## Col5a1, Collagen alpha-1(V) chain in Mus musculus

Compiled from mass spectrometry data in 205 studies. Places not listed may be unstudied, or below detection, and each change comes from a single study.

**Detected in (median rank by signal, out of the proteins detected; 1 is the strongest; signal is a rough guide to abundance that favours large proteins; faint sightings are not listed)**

- back skin dermis  #48 of 1900 (1 study)
- fibroblasts  #140 of 7900 (1 study)
- cornea  #52 of 1000 (2 studies, 26 to 78)
- skin fibroblasts  #130 of 5400 (1 study)
- amniotic fluid  #46 of 530 (1 study)
- paw skin  #220 of 6900 (2 studies, 120 to 320)
- cornea (Mus musculus with Homo sapiens)  #84 of 830 (1 study)
- thoracic aorta  #300 of 7900 (1 study)
- ear dermis  #170 of 2000 (1 study)
- tendon  #240 of 3000 (2 studies, 36 to 430)
- jejunum  #450 of 7600 (2 studies, 350 to 540)
- adipose tissue  #440 of 6500 (1 study)
- sciatic nerve  #440 of 6400 (5 studies, 150 to 680)
- soleus muscle  #390 of 4500 (4 studies, 160 to 640)
- tenocytes  #470 of 6200 (1 study)
- orthotopic ovarian tumor  #230 of 930 (1 study)
- NCU10K cells  #500 of 3600 (1 study)
- embryonic fibroblasts  #700 of 5900 (22 studies, middle half 430 to 1200)
- tibialis anterior muscle  #460 of 2500 (2 studies, 430 to 480)
- calvarial osteoblasts  #680 of 4800 (1 study)
- lung fibroblasts  #840 of 7100 (1 study)
- lung tumor  #760 of 5500 (1 study)
- colon (Mus musculus with Citrobacter rodentium)  #710 of 4700 (1 study)
- skin  #560 of 2600 (4 studies, 100 to 2900)
- Pfa1 embryonic fibroblasts  #550 of 1900 (1 study)
- muscle  #740 of 3500 (1 study)
- gonadal white adipocytes  #1100 of 7600 (1 study)
- 3T3-L1 adipocytes  #750 of 3000 (1 study)
- bone marrow stromal cells  #400 of 800 (1 study)
- epididymal white adipose tissue  #980 of 4800 (3 studies, 890 to 2000)
- brown adipose tissue  #1100 of 6000 (3 studies, 1000 to 1200)
- urine  #390 of 610 (3 studies, 67 to 840)
- muscle-tendon junction  #920 of 3400 (1 study)
- pericytes  #1100 of 5000 (1 study)
- back skin  #980 of 3600 (1 study)
- lymph node fibroblastic reticular cells  #870 of 2800 (1 study)
- ascites  #640 of 1500 (2 studies, 630 to 650)
- skeletal muscle  #1000 of 3700 (6 studies, 560 to 1900)
- granulosa cells  #1000 of 3200 (1 study)
- E0771 cells  #1400 of 6000 (1 study)
- Pfa1 cells  #1200 of 4100 (1 study)
- nucleus pulposus  #1200 of 4300 (1 study)
- subcutaneous white adipose tissue  #1500 of 5900 (2 studies, 770 to 2100)
- small mesenteric artery  #660 of 1100 (1 study)
- gastrocnemius muscle  #1200 of 3800 (2 studies, 750 to 1700)
- cerebrospinal fluid  #900 of 1900 (3 studies, 840 to 980)
- podocytes  #1800 of 7400 (1 study)
- dorsal root ganglion  #1900 of 8800 (2 studies, 1500 to 2400)
- forepaw  #1200 of 3500 (1 study)
- thymus  #1900 of 7900 (2 studies, 1200 to 2500)
- muscle stem cells  #1700 of 6900 (1 study)
- pancreas  #1800 of 7400 (2 studies, 1700 to 2000)
- aorta  #1400 of 4000 (4 studies, 730 to 2700)
- C2C12 myotubes  #1700 of 5400 (2 studies, 1600 to 1900)
- distal colon  #1900 of 6000 (1 study)
- MEF cells  #1800 of 5100 (1 study)
- cortical astrocytes  #2000 of 6500 (1 study)
- ileum  #2000 of 6100 (1 study)
- blood myeloid cells  #2100 of 6000 (1 study)
- proximal colon  #2100 of 5900 (1 study)
- quadriceps muscle  #1500 of 3100 (2 studies, 510 to 2500)
- NIH-3T3 cells  #2000 of 5300 (6 studies, 600 to 4400)
- embryo head  #2400 of 7400 (1 study)
- heart  #1900 of 4700 (11 studies, middle half 1300 to 2200)
- gonadal adipose tissue  #2300 of 6400 (1 study)
- CLU177 cells  #1800 of 4100 (1 study)
- lung  #2400 of 7000 (7 studies, 520 to 3800)
- cecal submucosal edema  #1300 of 2100 (1 study)
- stomach  #2600 of 7700 (2 studies, 2100 to 3100)
- intestine  #2600 of 7600 (3 studies, 610 to 2600)
- synovial fluid  #1300 of 2000 (1 study)
- diaphragm  #2400 of 6100 (1 study)
- calvaria  #2100 of 4600 (1 study)
- circle of Willis  #2000 of 4000 (1 study)
- heart left ventricle  #2400 of 5100 (1 study)
- ML-1 cells  #2900 of 7000 (1 study)
- colon  #3200 of 8200 (4 studies, 390 to 6800)
- cardiac outflow tract  #2900 of 6200 (1 study)
- cecum  #2400 of 4200 (1 study)
- somites  #3400 of 7800 (1 study)
- kidney  #3400 of 7700 (6 studies, 1400 to 6400)
- visceral adipose tissue  #3200 of 6300 (2 studies, 1300 to 5000)
- small intestine  #3000 of 5200 (1 study)
- kidney tubules  #3400 of 6100 (2 studies, 3300 to 3600)
- large intestine  #3800 of 7300 (1 study)
- left ventricle  #3100 of 4800 (3 studies, 970 to 3100)
- subcutaneous adipose tissue  #3600 of 6200 (2 studies, 1900 to 5200)
- testis  #4400 of 8900 (2 studies, 4300 to 4600)
- ovary  #3900 of 6900 (2 studies, 3500 to 4300)
- anterior presomitic mesoderm  #4400 of 7800 (1 study)
- posterior presomitic mesoderm  #4600 of 7800 (1 study)

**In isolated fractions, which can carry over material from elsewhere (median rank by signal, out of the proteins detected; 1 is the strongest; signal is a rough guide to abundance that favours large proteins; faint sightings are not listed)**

- SCLC cells, extracellular vesicles  #20 of 2300 (1 study)
- fibroblasts, culture medium  #69 of 1900 (2 studies, 32 to 110)
- embryonic fibroblasts, chromatin gradient fraction 4  #69 of 1900 (1 study)
- dermal fibroblasts, culture medium  #41 of 510 (3 studies, 33 to 100)
- embryonic fibroblasts, culture medium  #86 of 2200 (2 studies, 77 to 95)
- HEp3 xenograft tumor, extracellular matrix (Homo sapiens with Mus musculus)  #29 of 180 (1 study)
- C2C12 myotubes, culture medium  #75 of 1200 (1 study)
- pancreas, extracellular matrix-enriched fraction  #100 of 1200 (1 study)
- prostate dorsolateral lobe, extracellular matrix  #110 of 1200 (1 study)
- tail tendon, high salt/SDS extract  #86 of 530 (1 study)
- embryonic fibroblasts, chromatin gradient fraction 3  #120 of 990 (1 study)
- astrocytes, culture medium  #240 of 3400 (1 study)
- mouse embryonic fibroblasts, extracellular vesicles  #90 of 380 (1 study)
- dermal microvascular endothelial cells, extracellular vesicles  #290 of 3300 (1 study)
- MC3T3-E1 osteoblasts, extracellular vesicles  #130 of 650 (1 study)
- 3T3-J2 fibroblasts, culture medium  #170 of 1100 (1 study)
- brain endothelial cells, culture medium  #270 of 2000 (1 study)
- heart, decellularized extracellular matrix  #330 of 2600 (1 study)
- MC38 cells, culture medium  #270 of 1800 (1 study)
- embryonic fibroblasts, membranes  #420 of 3700 (1 study)
- cancer-associated fibroblasts, culture medium  #420 of 3400 (1 study)
- skeletal muscle, insoluble fraction  #380 of 1800 (1 study)
- liver, extracellular matrix  #500 of 2800 (1 study)
- embryonic fibroblasts, chromatin gradient fraction 2  #420 of 1900 (1 study)
- pancreatic cancer cells, culture medium  #580 of 2800 (1 study)
- 9091 pancreatic cancer cells, culture medium  #720 of 2700 (1 study)
- primary myoblasts, cytoplasm  #890 of 3800 (1 study)
- brown adipocytes, mitochondria  #940 of 3200 (1 study)

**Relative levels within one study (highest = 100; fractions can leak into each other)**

- tendon 100, muscle-tendon junction 26, skeletal muscle 24
- subcutaneous white adipose tissue 100, skeletal muscle 66, small intestine 29, stomach 24, down to large intestine 14
- paw skin 100, sciatic nerve 78, dorsal root ganglion 9

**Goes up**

- conditioned medium of lethally irradiated mouse 3T3-J2 fibroblast feeder cells | low-quality vs standard-quality feeder layer, medium at 6 h | 3.1-fold (n=3)
- conditioned medium of lethally irradiated mouse 3T3-J2 fibroblast feeder cells | low-quality vs standard-quality feeder layer, medium at 16 h | 5.1-fold (n=3)
- aorta arch of adult male Ldlr-/- mice | high-fat diet vs normal chow diet | 1.6-fold (n=5)
- serum of mice | H. pylori gavage (4 weeks) vs water gavage | 2.1-fold (n=6)
- bronchoalveolar lavage fluid of mice | mannose receptor knockout vs wild type, unchallenged | 5.9-fold
- mouse C2C12 myoblast cells | Psme3 siRNA vs control luciferase siRNA | 1.9-fold (n=2)
- C2C12 mouse myoblast cells | Zbed6 knockout vs wild type | 1.6-fold
- C2C12 mouse myoblast cell lysates | Igf2 GGCT motif deletion vs wild type | 1.8-fold
- C2C12 mouse myotubes | T-cadherin siRNA vs control siRNA | 2.4-fold (n=4)
- mouse C3H10T1/2 cells | Acly shRNA knockdown vs control | 1.9-fold (n=3)
- mouse embryonic fibroblasts | CLPP siRNA vs non-targeting control siRNA | 1.8-fold (n=4)
- mouse embryonic fibroblasts | CLPP siRNA vs control, both treated with 1.5 mM IMT for 48 h | 2.6-fold (n=4)
- mouse EPP2 pancreatic cancer cells with doxycycline-induced Cas9 | Ctu1 knockout vs control, both DMSO | 1.6-fold (n=5)
- mouse EPP2 pancreatic cancer cells with doxycycline-induced Cas9 | Elp3 knockout vs control, both DMSO | 2.2-fold (n=5)
- mouse EPP2 pancreatic cancer cells with doxycycline-induced Cas9 | 50 nM rapamycin (40 h) vs DMSO in control cells | 1.9-fold (n=5)
- kidney of adult mice | unilateral ureteral obstruction vs sham operation | quantified only in UUO (n=5)
- kidney of mice with hepatocyte-specific Uox deletion and control mice | liver-specific Uox knockout vs control | 2.1-fold (n=6)
- Slc33a1 knockout KPK mouse lung cancer cells | Slc33a1 knockout with empty vector vs Slc33a1 cDNA add-back | 3.1-fold (n=3)
- left ventricle of male C57BL/6J mice | old (20 months) vs young (3 months) | 2.1-fold (n=5)
- liver of male C57BL/6 mice | CCl4 vs olive oil control | 2-fold (n=3)
- livers of adult female mice after 24 h fasting | hepatocyte Tsc1 knockout with RagA GTP vs wild type | 2.3-fold (n=4)
- liver of mice | advanced NASH (fibrotic) vs normal | 7.1-fold (n=8)
- lung tissue of mice | bleomycin vs saline, in Vcan heterozygous mice | 2.5-fold (n=3)
- sorted male germ cells from mouse testis | zygotene vs leptotene spermatocytes | quantified only in Zygotene (n=3)
- superior mesenteric artery of 14-week-old mice | smooth muscle-specific LRP1 knockout vs wild type | 5.6-fold (n=4)
- tail tendon of 18-week-old female C57BL/6J mice, high-salt and SDS extract fraction | oim/oim vs wild type, C57BL/6J background | 9.8-fold (n=3)
- 24 h urine collections from adult LRP2(fl/fl);apoE-Cre mice | proximal tubule megalin deletion vs Cre-negative control, before cardiac arrest and CPR | 18-fold (n=2)

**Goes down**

- amniotic fluid of mouse fetuses | day 17 vs day 15 | 2-fold (n=3)
- aorta of Ldlr-deficient mice | high-fat diet vs regular chow diet, 6 months | 5.7-fold (n=4)
- mitochondria isolated from immortalized mouse brown adipocytes differentiated in culture | Mtch2 siRNA knockdown vs control siRNA | 1.9-fold (n=4)
- decellularized extracellular matrix of colon from mice | DSS colitis day 80 vs healthy | 5-fold (n=5)
- mouse embryonic fibroblasts and early iPSC colonies during reprogramming with Yamanaka factors | day 3 vs day 0 of reprogramming, wild-type | 7-fold (n=3)
- mouse embryonic fibroblasts and early iPSC colonies during reprogramming with Yamanaka factors | day 3 vs day 0 of reprogramming, CYLD-deficient | 3.8-fold (n=3)
- mouse embryonic fibroblasts with wild-type eIF2α (S/S) | 200 nM halofuginone (5 h) vs untreated, in eIF2α S/S cells | 2.7-fold (n=2)
- mouse embryonic fibroblasts with non-phosphorylatable eIF2α (S51A, A/A) | 200 nM halofuginone (5 h) vs untreated, in eIF2α A/A cells | 2-fold (n=2)
- immortalized mouse embryonic fibroblasts | Lonp1 siRNA knockdown (48 h) vs non-targeting siRNA | 4.6-fold (n=3)
- immortalized mouse embryonic fibroblasts | Clpp knockout plus Lonp1 knockdown vs control | 5.5-fold (n=3)
- immortalized mouse embryonic fibroblasts | Lonp1 siRNA knockdown vs non-targeting siRNA, both in Clpp knockout cells | 4-fold (n=3)
- mouse embryonic fibroblasts | 1.5 mM IMT (48 h) vs untreated control | 1.8-fold (n=4)
- kidney of C57BL/6J mice | 4 weeks vs 1 week of age | 3.9-fold (n=10)
- liver of C57BL/6J mice | 4 weeks vs 1 week of age | quantified only in 1 week (n=10)
- quiescent primary lung fibroblasts from mice, grown to confluence in culture | 450 mOsm/l medium vs 350 mOsm/l control, both at 37 °C | 1.6-fold (n=2)
- matrix vesicles isolated from extracellular matrix of MC3T3-E1 mouse osteoblast cultures | day 21 vs day 7 of osteogenic differentiation | 3.9-fold (n=3)
- mouse embryonic fibroblast (MEF) cells | osmotic stress (sucrose 450 mosm/L, 24 h) vs control medium, both mock transfected | 3.8-fold (n=5)
- mouse embryonic fibroblast (MEF) cells | osmotic stress (sucrose 450 mosm/L, 24 h) vs control medium, both Bpgm knockdown | 3.1-fold (n=5)
- mouse NIH-3T3 fibroblasts | valinomycin vs vehicle | quantified only in DMSO control (n=3)
- NIH3T3 mouse fibroblast stable clones expressing human Erk1 | Erk1 R84S vs wild-type Erk1, day 3 | 2.3-fold (n=3)
- NIH3T3 mouse fibroblast stable clones expressing human Erk1 | Erk1 R84H vs wild-type Erk1, day 3 | 3.3-fold (n=3)
- paw skin (dermis and epidermis) of C57BL/6J mice | 14-week-old vs 4-week-old females | 2.6-fold (n=4)
- cultured NG2-positive pericytes from mouse skin | siRNA knockdown vs negative control siRNA | 2.3-fold (n=3)

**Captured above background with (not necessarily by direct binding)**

- anti-HDAC6 pull-downs from mouse fibroblast cells | HDAC6 pull-down in wild-type vs HDAC6 knockout cells, both infected with influenza A virus | 19-fold (n=3)
- anti-KLF5 and control IgG immunoprecipitations from mouse trophoblast stem cells | KLF5 antibody pull-down vs IgG control | quantified only in TSC KLF5 (n=3)

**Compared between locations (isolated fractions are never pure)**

- Mus musculus | brain capillary fraction vs whole brain lysate | 4.1-fold higher (n=4)
- Mus musculus | dorsal spinal cord vs dorsal root ganglia | quantified only in DRG (n=6)
- Mus musculus nuclear extract | lung vs liver, ZT7 | quantified only in Lung ZT7 (n=3)
- Mus musculus nuclear extract | lung vs liver, ZT10 | quantified only in Lung ZT10 (n=3)
- Mus musculus | somites vs anterior PSM at timepoint 1 | 1.8-fold higher (n=4)
- soleus muscle of mice, dissected into parts | tendon vs central muscle | 4.1-fold higher (n=4)

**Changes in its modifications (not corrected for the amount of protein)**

- T366 O-GalNAc glycosylation (O88207): submandibular gland of six-month-old male mice | Galnt3 knockout vs wild type | 1.4-fold lower (n=2)